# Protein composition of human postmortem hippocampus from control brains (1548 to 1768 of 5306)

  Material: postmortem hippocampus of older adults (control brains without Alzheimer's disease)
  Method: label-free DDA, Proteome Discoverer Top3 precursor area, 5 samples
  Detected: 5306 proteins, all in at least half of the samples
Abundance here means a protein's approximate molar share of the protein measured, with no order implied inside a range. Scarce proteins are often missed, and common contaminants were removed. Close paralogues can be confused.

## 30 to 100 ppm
Peroxisomal acyl-coenzyme A oxidase 3 (ACOX3); Double-stranded RNA-specific adenosine deaminase (ADAR); Pituitary adenylate cyclase-activating polypeptide type I receptor (ADCYAP1R1); Adhesion G protein-coupled receptor A1 (ADGRA1); Adhesion G protein-coupled receptor L1 (ADGRL1); Proteasomal ubiquitin receptor ADRM1 (ADRM1); Adenylosuccinate synthetase isozyme 2 (ADSS2); Arf-GAP with GTPase, ANK repeat and PH domain-containing protein 1 (AGAP1); 1-acyl-sn-glycerol-3-phosphate acyltransferase alpha (AGPAT1); AP-3 complex subunit sigma-1 (AP3S1); Amyloid-beta A4 precursor protein-binding family A member 1 (APBA1); Coatomer subunit delta (ARCN1); Rho GTPase-activating protein 23 (ARHGAP23); Rho GTPase-activating protein 44 (ARHGAP44); Probable bifunctional dTTP/UTP pyrophosphatase/methyltransferase protein (ASMTL); ATPase family AAA domain-containing protein 3A (ATAD3A); Caytaxin (ATCAY); Autophagy-related protein 2 homolog B (ATG2B); Plasma membrane calcium-transporting ATPase 2 (ATP2B2).
V-type proton ATPase 116 kDa subunit a 1 (ATP6V0A1); ATP synthase mitochondrial F1 complex assembly factor 1 (ATPAF1); Ataxin-10 (ATXN10); Ataxin-2-like protein (ATXN2L); Late secretory pathway protein AVL9 homolog (AVL9); BAG family molecular chaperone regulator 3 (BAG3); Serine/threonine-protein kinase B-raf (BRAF); BMP/retinoic acid-inducible neural-specific protein 1 (BRINP1); Calcium-binding protein 39 (CAB39); Voltage-dependent N-type calcium channel subunit alpha-1B (CACNA1B); Calretinin (CALB2); Calcium/calmodulin-dependent protein kinase kinase 1 (CAMKK1); Probable cysteine--tRNA ligase, mitochondrial (CARS2); Coiled-coil domain-containing protein 22 (CCDC22); Complement decay-accelerating factor (CD55); Cdc42 effector protein 4 (CDC42EP4); Complement factor B (CFB); Neural cell adhesion molecule L1-like protein (CHL1); Charged multivesicular body protein 6 (CHMP6).
Clavesin-2 (CLVS2); UMP-CMP kinase (CMPK1); CKLF-like MARVEL transmembrane domain-containing protein 4 (CMTM4); Contactin-associated protein-like 5 (CNTNAP5); COP9 signalosome complex subunit 5 (COPS5); Cytochrome c oxidase subunit 4 isoform 1, mitochondrial (COX4I1); Disheveled-associated activator of morphogenesis 1 (DAAM1); Density-regulated protein (DENR); ATP-dependent RNA helicase DHX15 (DHX15); DmX-like protein 1 (DMXL1); DnaJ homolog subfamily B member 11 (DNAJB11); Dipeptidyl peptidase 3 (DPP3); Dual specificity protein phosphatase 3 (DUSP3); Cytoplasmic dynein 1 light intermediate chain 1 (DYNC1LI1); EH domain-containing protein 1 (EHD1); Eukaryotic translation initiation factor 2 subunit 2 (EIF2S2); Eukaryotic translation initiation factor 3 subunit L (EIF3L); Eukaryotic initiation factor 4A-III (EIF4A3); EARP and GARP complex-interacting protein 1 (EIPR1).
Emerin (EMD); Ectonucleoside triphosphate diphosphohydrolase 2 (ENTPD2); Epsin-2 (EPN2); Exocyst complex component 2 (EXOC2); Exocyst complex component 6B (EXOC6B); FAS-associated factor 2 (FAF2); Fumarylacetoacetase (FAH); Oxaloacetate tautomerase FAHD1, mitochondrial (FAHD1); Protein FAM171A1 (FAM171A1); Protein FAM171A2 (FAM171A2); Peptidyl-prolyl cis-trans isomerase FKBP8 (FKBP8); DOMON domain-containing protein FRRS1L (FRRS1L); FSD1-like protein (FSD1L); Gamma-aminobutyric acid receptor subunit gamma-2 (GABRG2); Ganglioside-induced differentiation-associated protein 1-like 1 (GDAP1L1); Glycerol kinase (GK); Golgi-associated plant pathogenesis-related protein 1 (GLIPR2); Guanine nucleotide-binding protein G(i) subunit alpha-3 (GNAI3); Glutathione S-transferase Mu 1 (GSTM1).
Guanylate cyclase soluble subunit alpha-2 (GUCY1A2); Guanylate cyclase soluble subunit beta-1 (GUCY1B1); Histone H1.4 (H1-4); Histone H2A.J (H2AJ); Intracellular hyaluronan-binding protein 4 (HABP4); Heterogeneous nuclear ribonucleoprotein R (HNRNPR); Neuron-specific calcium-binding protein hippocalcin (HPCA); Inactive hydroxysteroid dehydrogenase-like protein 1 (HSDL1); Immunoglobulin-binding protein 1 (IGBP1); Inhibitor of nuclear factor kappa-B kinase subunit beta (IKBKB); Inosine-5'-monophosphate dehydrogenase 2 (IMPDH2); Inositol-trisphosphate 3-kinase A (ITPKA); Voltage-gated potassium channel subunit beta-2 (KCNAB2); A-type voltage-gated potassium channel KCND2 (KCND2); Calcium-activated potassium channel subunit alpha-1 (KCNMA1); Kinesin-like protein KIF3A (KIF3A); Leucine--tRNA ligase, mitochondrial (LARS2); Lamin-B1 (LMNB1); Alpha-2-macroglobulin receptor-associated protein (LRPAP1).
Leucine-rich repeat flightless-interacting protein 1 (LRRFIP1); E3 ubiquitin-protein ligase LRSAM1 (LRSAM1); Methionine--tRNA ligase, cytoplasmic (MARS1); Nucleotidyltransferase MB21D2 (MB21D2); Cell surface glycoprotein MUC18 (MCAM); Calcium uniporter protein, mitochondrial (MCU); Multiple epidermal growth factor-like domains protein 8 (MEGF8); Methyltransferase-like 26 (METTL26); Microsomal glutathione S-transferase 1 (MGST1); Mitochondrial amidoxime reducing component 2 (MTARC2); Protein LYRIC (MTDH); Myotubularin (MTM1); Phosphatidylinositol-3-phosphate phosphatase MTMR1 (MTMR1); Protein MTSS 2 (MTSS2); Metaxin-1 (MTX1); Myosin-10 (MYH10); Myosin light chain kinase, smooth muscle (MYLK); Nucleosome assembly protein 1-like 1 (NAP1L1); NADH dehydrogenase [ubiquinone] 1 alpha subcomplex subunit 11 (NDUFA11).
NADH dehydrogenase [ubiquinone] flavoprotein 3, mitochondrial (NDUFV3); N-terminal EF-hand calcium-binding protein 1 (NECAB1); E3 ubiquitin-protein ligase NEDD4-like (NEDD4L); Ephexin-1 (NGEF); Na(+)/H(+) exchange regulatory cofactor NHE-RF2 (NHERF2); OCIA domain-containing protein 1 (OCIAD1); OCIA domain-containing protein 2 (OCIAD2); Optic atrophy 3 protein (OPA3); Oxysterol-binding protein 1 (OSBP); Proliferation-associated protein 2G4 (PA2G4); Serine/threonine-protein kinase PAK 1 (PAK1); Paladin (PALD1); Pterin-4-alpha-carbinolamine dehydratase (PCBD1); Protocadherin-10 (PCDH10); 2',5'-phosphodiesterase 12 (PDE12); 6-phosphofructo-2-kinase/fructose-2,6-bisphosphatase 2 (PFKFB2); Phytanoyl-CoA hydroxylase-interacting protein-like (PHYHIPL); PRKCA-binding protein (PICK1); Inactive phospholipase C-like protein 2 (PLCL2).
Protein O-linked-mannose beta-1,4-N-acetylglucosaminyltransferase 2 (POMGNT2); Liprin-alpha-4 (PPFIA4); Protein phosphatase 1H (PPM1H); Protein phosphatase methylesterase 1 (PPME1); E3 ubiquitin-protein ligase PPP1R11 (PPP1R11); Serine/threonine-protein phosphatase 2A 56 kDa regulatory subunit epsilon isoform (PPP2R5E); Serine/threonine-protein phosphatase 4 regulatory subunit 4 (PPP4R4); Phosphatidylinositol 3,4,5-trisphosphate-dependent Rac exchanger 1 protein (PREX1); cAMP-dependent protein kinase type I-beta regulatory subunit (PRKAR1B); Pre-mRNA-processing-splicing factor 8 (PRPF8); Proline-rich protein 36 (PRR36); Proteasome subunit beta type-3 (PSMB3); 26S proteasome regulatory subunit 6B (PSMC4); Protein tyrosine phosphatase type IVA 2 (PTP4A2); Receptor-type tyrosine-protein phosphatase delta (PTPRD); Receptor-type tyrosine-protein phosphatase epsilon (PTPRE); KH domain-containing RNA-binding protein QKI (QKI); Queuosine 5'-phosphate N-glycosylase/hydrolase (QNG1); Ras-related protein Rab-3C (RAB3C).
Ras-related protein Rab-4B (RAB4B); Ras-related protein Rab-6A (RAB6A); Rab GTPase-binding effector protein 2 (RABEP2); Ras-related protein Ral-B (RALB); RalA-binding protein 1 (RALBP1); Rap1 GTPase-activating protein 1 (RAP1GAP); Rap1 GTPase-activating protein 2 (RAP1GAP2); Rap guanine nucleotide exchange factor 4 (RAPGEF4); Ras-specific guanine nucleotide-releasing factor 1 (RASGRF1); E3 ubiquitin-protein ligase RBX1 (RBX1); Reticulocalbin-1 (RCN1); Mitochondrial Rho GTPase 1 (RHOT1); Ras and Rab interactor 1 (RIN1); Protein rogdi homolog (ROGDI); Large ribosomal subunit protein uL11 (RPL12); Large ribosomal subunit protein uL22 (RPL17); Large ribosomal subunit protein eL8 (RPL7A); Dolichyl-diphosphooligosaccharide--protein glycosyltransferase subunit 2 (RPN2); Regulatory-associated protein of mTOR (RPTOR).
Phosphatidylinositol-3-phosphatase SAC1 (SACM1L); Epimerase family protein SDR39U1 (SDR39U1); Protein transport protein Sec23A (SEC23A); Semaphorin-4D (SEMA4D); Serpin B6 (SERPINB6); Splicing factor 3B subunit 1 (SF3B1); Splicing factor 3B subunit 2 (SF3B2); Sideroflexin-5 (SFXN5); SH3 and multiple ankyrin repeat domains protein 1 (SHANK1); Shootin-1 (SHTN1); Neutral amino acid transporter A (SLC1A4); Tricarboxylate transport protein, mitochondrial (SLC25A1); Mitochondrial glutamate carrier 2 (SLC25A18); Band 3 anion transport protein (SLC4A1); Sodium- and chloride-dependent GABA transporter 3 (SLC6A11); Structural maintenance of chromosomes protein 1A (SMC1A); Sorting nexin-1 (SNX1); Sorting nexin-2 (SNX2); Sorting nexin-30 (SNX30).
Mitochondrial inner membrane m-AAA protease component paraplegin (SPG7); A-kinase anchor protein SPHKAP (SPHKAP); Sepiapterin reductase (SPR); Spermidine synthase (SRM); Signal recognition particle subunit SRP68 (SRP68); Serine/arginine-rich splicing factor 6 (SRSF6); Synemin (SYNM); Synaptotagmin-12 (SYT12); Transcription factor E3 (TFE3); Protein THEM6 (THEM6); Mitochondrial import inner membrane translocase subunit TIM44 (TIMM44); Transmembrane protein 181 (TMEM181); Cell cycle control protein 50A (TMEM30A); Transmembrane protein 65 (TMEM65); Tensin-1 (TNS1); TP53-binding protein 1 (TP53BP1); Apoptosis-stimulating of p53 protein 2 (TP53BP2); Tropomyosin alpha-1 chain (TPM1); Tripeptidyl-peptidase 2 (TPP2).
Tripartite motif-containing protein 46 (TRIM46); Translin-associated protein X (TSNAX); NEDD8-activating enzyme E1 catalytic subunit (UBA3); Ubiquitin-conjugating enzyme E2 D2 (UBE2D2); Ubiquitin-fold modifier-conjugating enzyme 1 (UFC1); UDP-glucose:glycoprotein glucosyltransferase 1 (UGGT1); Intermembrane lipid transfer protein VPS13A (VPS13A); Vacuolar protein sorting-associated protein 33B (VPS33B); Vacuolar protein sorting-associated protein 52 homolog (VPS52); Xaa-Pro aminopeptidase 1 (XPNPEP1); Exportin-T (XPOT); Tyrosine--tRNA ligase, cytoplasmic (YARS1).